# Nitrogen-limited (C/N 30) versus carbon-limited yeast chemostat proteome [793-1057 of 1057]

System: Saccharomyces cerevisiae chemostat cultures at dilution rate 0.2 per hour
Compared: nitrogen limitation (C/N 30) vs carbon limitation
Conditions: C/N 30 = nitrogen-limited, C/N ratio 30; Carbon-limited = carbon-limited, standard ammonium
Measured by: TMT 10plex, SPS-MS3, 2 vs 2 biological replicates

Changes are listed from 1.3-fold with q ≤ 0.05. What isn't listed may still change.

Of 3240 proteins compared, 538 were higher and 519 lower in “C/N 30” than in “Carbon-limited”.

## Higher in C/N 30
Gene	Protein	Factor	Consistent replicates
YLR257W	Uncharacterized protein YLR257W	1.5×	2/2
SLM2	Phosphatidylinositol 4,5-bisphosphate-binding protein SLM2	1.5×	2/2
INM1	Inositol monophosphatase 1	1.5×	2/2
TGL5	Triacylglycerol lipase 5	1.5×	2/2
SPT5	Transcription elongation factor SPT5	1.5×	2/2
PNC1	Nicotinamidase	1.5×	2/2
VMA13	V-type proton ATPase subunit H	1.5×	2/2
BET3	Trafficking protein particle complex subunit BET3	1.5×	2/2
CDC13	Cell division control protein 13	1.5×	2/2
RRI2	COP9 signalosome complex subunit 10	1.4×	2/2
SPC42	Spindle pole body component SPC42	1.4×	2/2
ALA1	Alanine--tRNA ligase, mitochondrial	1.4×	2/2
PAM17	Presequence translocated-associated motor subunit PAM17, mitochondrial	1.4×	2/2
VAC8	Vacuolar protein 8	1.4×	2/2
YDL057W	Putative uncharacterized protein YDL057W	1.4×	2/2
SMC3	Structural maintenance of chromosomes protein 3	1.4×	2/2
SUR7	Protein SUR7	1.4×	2/2
YKR018C	IML2-like protein YKR018C	1.4×	2/2
RTT107	Regulator of Ty1 transposition protein 107	1.4×	2/2
IDH1	Isocitrate dehydrogenase [NAD] subunit 1, mitochondrial	1.4×	2/2
OST6	Dolichyl-diphosphooligosaccharide--protein glycosyltransferase subunit OST6	1.4×	2/2
RIM1	Single-stranded DNA-binding protein RIM1, mitochondrial	1.4×	2/2
MLP1	Protein MLP1	1.4×	2/2
GIP3	GLC7-interacting protein 3	1.4×	2/2
PHO23	Transcriptional regulatory protein PHO23	1.4×	2/2
RFS1	Protein RFS1	1.4×	2/2
DAP2	Dipeptidyl aminopeptidase B	1.4×	2/2
CAN1	Arginine permease CAN1	1.4×	2/2
RCK2	Serine/threonine-protein kinase RCK2	1.4×	2/2
NAB2	Nuclear polyadenylated RNA-binding protein NAB2	1.4×	2/2
MFT1	THO complex subunit MFT1	1.4×	2/2
SUB2	ATP-dependent RNA helicase SUB2	1.4×	2/2
PIB1	E3 ubiquitin-protein ligase PIB1	1.4×	2/2
CMP2	Serine/threonine-protein phosphatase 2B catalytic subunit A2	1.4×	2/2
GCN2	eIF-2-alpha kinase GCN2	1.4×	2/2
MGS1	DNA-dependent ATPase MGS1	1.4×	2/2
TDA9	Probable transcription factor TDA9	1.4×	2/2
UGP1	UTP--glucose-1-phosphate uridylyltransferase	1.4×	2/2
GNT1	Glucose N-acetyltransferase 1	1.4×	2/2
ADH3	Alcohol dehydrogenase 3, mitochondrial	1.4×	2/2
YEA6	Mitochondrial nicotinamide adenine dinucleotide transporter 2	1.4×	2/2
YOR097C	Uncharacterized protein YOR097C	1.4×	2/2
CTR1	Copper transport protein CTR1	1.4×	2/2
BPT1	Bile pigment transporter 1	1.4×	2/2
YRB30	Ran-specific GTPase-activating protein 30	1.4×	2/2
CYC3	Holocytochrome-c synthase	1.4×	2/2
VPS4	Vacuolar protein sorting-associated protein 4	1.4×	2/2
KGD2	Dihydrolipoyllysine-residue succinyltransferase component of 2-oxoglutarate dehydrogenase complex, mitochondrial	1.4×	2/2
SBP1	Single-stranded nucleic acid-binding protein	1.4×	2/2
CGI121	EKC/KEOPS complex subunit CGI121	1.4×	2/2
ARF2	ADP-ribosylation factor 2	1.4×	2/2
MET12	Methylenetetrahydrofolate reductase 1	1.4×	2/2
SOK1	Protein SOK1	1.4×	2/2
RPN6	26S proteasome regulatory subunit RPN6	1.4×	2/2
ENV11	Late endosome and vacuole interface protein 11	1.4×	2/2
SCW11	Probable family 17 glucosidase SCW11	1.4×	2/2
VPS21	Vacuolar protein sorting-associated protein 21	1.4×	2/2
MAP2	Methionine aminopeptidase 2	1.4×	2/2
SKN7	Transcription factor SKN7	1.4×	2/2
CDC3	Cell division control protein 3	1.4×	2/2
CDC10	Cell division control protein 10	1.4×	2/2
FTR1	Plasma membrane iron permease	1.4×	2/2
FPK1	Flippase kinase 1	1.4×	2/2
CNA1	Serine/threonine-protein phosphatase 2B catalytic subunit A1	1.4×	2/2
SDH6	Succinate dehydrogenase assembly factor 1, mitochondrial	1.4×	2/2
STE6	Alpha-factor-transporting ATPase	1.4×	2/2
SMC1	Structural maintenance of chromosomes protein 1	1.4×	2/2
LAS17	Proline-rich protein LAS17	1.4×	2/2
VMA22	Vacuolar ATPase assembly protein VMA22	1.4×	2/2
SRC1	Inner nuclear membrane protein SRC1	1.4×	2/2
HIS1	ATP phosphoribosyltransferase	1.4×	2/2
MEX67	mRNA export factor MEX67	1.4×	2/2
FIS1	Mitochondrial fission 1 protein	1.4×	2/2
MYO5	Myosin-5	1.4×	2/2
KAE1	tRNA N6-adenosine threonylcarbamoyltransferase	1.4×	2/2
PRD1	Saccharolysin	1.4×	2/2
RCO1	Transcriptional regulatory protein RCO1	1.4×	2/2
GAS5	1,3-beta-glucanosyltransferase GAS5	1.4×	2/2
MCX1	ATP-dependent clpX-like chaperone, mitochondrial	1.4×	2/2
NUD1	Protein NUD1	1.4×	2/2
COG4	Conserved oligomeric Golgi complex subunit 4	1.4×	2/2
HXK2	Hexokinase-2	1.4×	2/2
IDI1	Isopentenyl-diphosphate delta-isomerase	1.4×	2/2
RIF1	Telomere length regulator protein RIF1	1.4×	2/2
PIC2	Mitochondrial phosphate carrier protein 2	1.4×	2/2
YDR415C	Probable aminopeptidase YDR415C	1.4×	2/2
ATP17	ATP synthase subunit f, mitochondrial	1.4×	2/2
DNF1	Phospholipid-transporting ATPase DNF1	1.4×	2/2
RKM1	Ribosomal lysine N-methyltransferase 1	1.4×	2/2
VPS3	Vacuolar protein sorting-associated protein 3	1.4×	2/2
CYC8	General transcriptional corepressor CYC8	1.4×	2/2
FAT1	Very long-chain fatty acid transport protein	1.4×	2/2
MUD1	U1 small nuclear ribonucleoprotein A	1.4×	2/2
PTK2	Serine/threonine-protein kinase PTK2/STK2	1.4×	2/2
SBE22	Protein SBE22	1.4×	2/2
KOG1	Target of rapamycin complex 1 subunit KOG1	1.4×	2/2
MTF1	Mitochondrial transcription factor 1	1.4×	2/2
HNM1	Choline transporter	1.4×	2/2
IRC24	Benzil reductase ((S)-benzoin forming) IRC24	1.4×	2/2
YLR177W	Uncharacterized protein YLR177W	1.4×	2/2
RIM4	Meiotic activator RIM4	1.4×	2/2
GTT1	Glutathione S-transferase 1	1.3×	2/2
RSP5	E3 ubiquitin-protein ligase RSP5	1.3×	2/2
PEP1	Vacuolar protein sorting/targeting protein VPS10	1.3×	2/2
GSH1	Glutamate--cysteine ligase	1.3×	2/2
IVY1	Protein IVY1	1.3×	2/2
BEM2	GTPase-activating protein BEM2/IPL2	1.3×	2/2
LSM12	Protein LSM12	1.3×	2/2
TSC10	3-ketodihydrosphingosine reductase TSC10	1.3×	2/2
RVS161	Reduced viability upon starvation protein 161	1.3×	2/2
PPH22	Serine/threonine-protein phosphatase PP2A-2 catalytic subunit	1.3×	2/2
COX5A	Cytochrome c oxidase subunit 5A, mitochondrial	1.3×	2/2
YHR202W	Uncharacterized protein YHR202W	1.3×	2/2
SIF2	SIR4-interacting protein SIF2	1.3×	2/2
SPO14	Phospholipase D1	1.3×	2/2
LSB3	LAS seventeen-binding protein 3	1.3×	2/2
MRN1	RNA-binding protein MRN1	1.3×	2/2
OTU2	OTU domain-containing protein 2	1.3×	2/2
YGL140C	Uncharacterized membrane protein YGL140C	1.3×	2/2
PMT4	Dolichyl-phosphate-mannose--protein mannosyltransferase 4	1.3×	2/2
NSG1	Protein NSG1	1.3×	2/2
SRN2	Protein SRN2	1.3×	2/2
TRR2	Thioredoxin reductase 2, mitochondrial	1.3×	2/2
ENT2	Epsin-2	1.3×	2/2
IST2	Increased sodium tolerance protein 2	1.3×	2/2
YPK9	Vacuolar cation-transporting ATPase YPK9	1.3×	2/2
SLX5	E3 ubiquitin-protein ligase complex SLX5-SLX8 subunit SLX5	1.3×	2/2
URA8	CTP synthase 2	1.3×	2/2
VLD1	Vacuole localized DSC protein 1	1.3×	2/2
SSM4	ERAD-associated E3 ubiquitin-protein ligase DOA10	1.3×	2/2
SNX41	Sorting nexin-41	1.3×	2/2
YMR196W	Uncharacterized protein YMR196W	1.3×	2/2
RDH54	DNA repair and recombination protein RDH54	1.3×	2/2
SHM1	Serine hydroxymethyltransferase, mitochondrial	1.3×	2/2
ATG26	Sterol 3-beta-glucosyltransferase	1.3×	2/2
YJR124C	Uncharacterized membrane protein YJR124C	1.3×	2/2
GSF2	Glucose-signaling factor 2	1.3×	2/2
CKB2	Casein kinase II subunit beta'	1.3×	2/2
DPP1	Diacylglycerol pyrophosphate phosphatase 1	1.3×	2/2
DCS2	Inactive diphosphatase DCS2	1.3×	2/2
CDC21	Thymidylate synthase	1.3×	2/2
SFT2	Protein transport protein SFT2	1.3×	2/2

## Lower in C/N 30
Gene name	Name	Factor	Consistent replicates
LAM5	Membrane-anchored lipid-binding protein LAM5	1.4×	2/2
ERV25	Endoplasmic reticulum vesicle protein 25	1.4×	2/2
CIN8	Kinesin-like protein CIN8	1.4×	2/2
BCY1	cAMP-dependent protein kinase regulatory subunit	1.4×	2/2
YDL157C	Uncharacterized protein YDL157C, mitochondrial	1.4×	2/2
NTH2	Probable trehalase	1.4×	2/2
YPL067C	Uncharacterized protein YPL067C	1.4×	2/2
IMP4	U3 small nucleolar ribonucleoprotein protein IMP4	1.4×	2/2
CYM1	Presequence protease, mitochondrial	1.4×	2/2
HSP78	Heat shock protein 78, mitochondrial	1.4×	2/2
ITR2	Myo-inositol transporter 2	1.4×	2/2
UTP8	U3 small nucleolar RNA-associated protein 8	1.4×	2/2
RRP3	ATP-dependent rRNA helicase RRP3	1.4×	2/2
TAF11	Transcription initiation factor TFIID subunit 11	1.4×	2/2
AI2	Putative COX1/OXI3 intron 2 protein	1.4×	2/2
RAD27	Flap endonuclease 1	1.4×	2/2
SDH5	Succinate dehydrogenase assembly factor 2, mitochondrial	1.4×	2/2
RRP12	Ribosomal RNA-processing protein 12	1.4×	2/2
DST1	Transcription elongation factor S-II	1.4×	2/2
TIF35	Eukaryotic translation initiation factor 3 subunit G	1.4×	2/2
PHO86	Inorganic phosphate transporter PHO86	1.4×	2/2
ERJ5	ER-localized J domain-containing protein 5	1.4×	2/2
RFC5	Replication factor C subunit 5	1.4×	2/2
MRPL17	Large ribosomal subunit protein mL46	1.4×	2/2
UTP15	U3 small nucleolar RNA-associated protein 15	1.4×	2/2
TRZ1	Ribonuclease Z	1.4×	2/2
YDL183C	Uncharacterized protein YDL183C	1.4×	2/2
SKP1	Suppressor of kinetochore protein 1	1.4×	2/2
CAF16	CCR4-associated factor 16	1.4×	2/2
SIP2	SNF1 protein kinase subunit beta-2	1.4×	2/2
STR2	Cystathionine gamma-synthase	1.4×	2/2
MST1	Threonine--tRNA ligase, mitochondrial	1.4×	2/2
MRPS17	Small ribosomal subunit protein uS17m	1.4×	2/2
YKR078W	Uncharacterized protein YKR078W	1.4×	2/2
MRPL9	Large ribosomal subunit protein uL3m	1.4×	2/2
CBR1	NADH-cytochrome b5 reductase 1	1.4×	2/2
ARB1	ABC transporter ATP-binding protein ARB1	1.4×	2/2
PDA1	Pyruvate dehydrogenase E1 component subunit alpha, mitochondrial	1.4×	2/2
ATP18	ATP synthase subunit J, mitochondrial	1.4×	2/2
LSM7	LSM complex subunit LSM7	1.4×	2/2
RGD1	RHO GTPase-activating protein RGD1	1.4×	2/2
MRP51	Small ribosomal subunit protein bS1m	1.4×	2/2
VPS30	Vacuolar protein sorting-associated protein 30	1.4×	2/2
DOM34	Protein DOM34	1.4×	2/2
RPL10	Large ribosomal subunit protein uL16	1.4×	2/2
ABZ1	Aminodeoxychorismate synthase	1.4×	2/2
ICE2	Protein ICE2	1.4×	2/2
MRP35	Large ribosomal subunit protein bL35m	1.4×	2/2
APS2	AP-2 complex subunit sigma	1.4×	2/2
IMD3	Inosine-5'-monophosphate dehydrogenase 3	1.4×	2/2
SUI3	Eukaryotic translation initiation factor 2 subunit beta	1.4×	2/2
POL3	DNA polymerase delta catalytic subunit	1.4×	2/2
POS5	NADH kinase POS5, mitochondrial	1.4×	2/2
OCT1	Mitochondrial intermediate peptidase	1.4×	2/2
HSH155	U2 snRNP component HSH155	1.4×	2/2
MSM1	Methionine--tRNA ligase, mitochondrial	1.4×	2/2
BET4	Geranylgeranyl transferase type-2 subunit alpha	1.4×	2/2
LAP2	Leucine aminopeptidase 2	1.4×	2/2
SRP14	Signal recognition particle subunit SRP14	1.4×	2/2
DAK1	Dihydroxyacetone kinase 1	1.4×	2/2
AEP1	ATPase expression protein 1, mitochondrial	1.4×	2/2
RRP5	rRNA biogenesis protein RRP5	1.4×	2/2
YFR006W	Uncharacterized peptidase YFR006W	1.4×	2/2
DIP2	U3 small nucleolar RNA-associated protein 12	1.4×	2/2
HAL9	Halotolerance protein 9	1.4×	2/2
CHK1	Serine/threonine-protein kinase CHK1	1.4×	2/2
SPC72	Gamma tubulin complex adapter SPC72	1.4×	2/2
KTR1	Alpha-1,2 mannosyltransferase KTR1	1.4×	2/2
URK1	Uridine kinase	1.4×	2/2
TAL1	Transaldolase	1.4×	2/2
MUB1	MYND-type zinc finger protein MUB1	1.4×	2/2
RAD14	DNA repair protein RAD14	1.4×	2/2
ELP6	Elongator complex protein 6	1.4×	2/2
TRM8	tRNA (guanine-N(7)-)-methyltransferase	1.4×	2/2
YJR142W	Uncharacterized protein YJR142W	1.3×	2/2
NOP4	Nucleolar protein 4	1.3×	2/2
SLH1	RQC trigger complex helicase SLH1	1.3×	2/2
POP7	Ribonucleases P/MRP protein subunit POP7	1.3×	2/2
TCM62	Mitochondrial chaperone TCM62	1.3×	2/2
TRX3	Thioredoxin-3, mitochondrial	1.3×	2/2
TIP20	Protein transport protein TIP20	1.3×	2/2
DSS1	Exoribonuclease II, mitochondrial	1.3×	2/2
EAF1	Chromatin modification-related protein EAF1	1.3×	2/2
SWP82	SWI/SNF global transcription activator complex subunit SWP82	1.3×	2/2
NAM2	Leucine--tRNA ligase, mitochondrial	1.3×	2/2
BCP1	Protein BCP1	1.3×	2/2
IOC3	ISWI one complex protein 3	1.3×	2/2
MRS6	Rab proteins geranylgeranyltransferase component A	1.3×	2/2
YOR022C	Probable phospholipase YOR022C, mitochondrial	1.3×	2/2
TRI1	Protein TRI1	1.3×	2/2
STE13	Dipeptidyl aminopeptidase A	1.3×	2/2
YKR070W	Mitochondrial hydrolase YKR070W	1.3×	2/2
IRA2	Inhibitory regulator protein IRA2	1.3×	2/2
RIA1	Ribosome assembly protein 1	1.3×	2/2
RPS13	Small ribosomal subunit protein uS15	1.3×	2/2
RPF1	Ribosome production factor 1	1.3×	2/2
PAM16	Mitochondrial import inner membrane translocase subunit TIM16	1.3×	2/2
SNF2	Transcription regulatory protein SNF2	1.3×	2/2
LOS1	Exportin-T	1.3×	2/2
TDA3	Putative oxidoreductase TDA3	1.3×	2/2
NMD5	Nonsense-mediated mRNA decay protein 5	1.3×	2/2
NOG1	Nucleolar GTP-binding protein 1	1.3×	2/2
RPS5	Small ribosomal subunit protein uS7	1.3×	2/2
MRPS35	Small ribosomal subunit protein mS45	1.3×	2/2
UBP15	Ubiquitin carboxyl-terminal hydrolase 15	1.3×	2/2
UBC1	Ubiquitin-conjugating enzyme E2 1	1.3×	2/2
SFB2	SED5-binding protein 2	1.3×	2/2
RAD9	DNA repair protein RAD9	1.3×	2/2
RRP46	Exosome complex component RRP46	1.3×	2/2
CPT1	Cholinephosphotransferase 1	1.3×	2/2
MGR1	Mitochondrial inner membrane i-AAA protease supercomplex subunit MGR1	1.3×	2/2
MSS116	ATP-dependent RNA helicase MSS116, mitochondrial	1.3×	2/2
MRPL10	Large ribosomal subunit protein uL15m	1.3×	2/2
CTP1	Tricarboxylate transport protein	1.3×	2/2
ENT5	Epsin-5	1.3×	2/2
ARG5,6	Protein ARG5,6, mitochondrial	1.3×	2/2
URB1	Nucleolar pre-ribosomal-associated protein 1	1.3×	2/2
SPB4	ATP-dependent rRNA helicase SPB4	1.3×	2/2
CAB2	Phosphopantothenate--cysteine ligase CAB2	1.3×	2/2
CBF5	H/ACA ribonucleoprotein complex subunit CBF5	1.3×	2/2
DBP6	ATP-dependent RNA helicase DBP6	1.3×	2/2
YLR419W	Putative ATP-dependent RNA helicase YLR419W	1.3×	2/2
HEM1	5-aminolevulinate synthase, mitochondrial	1.3×	2/2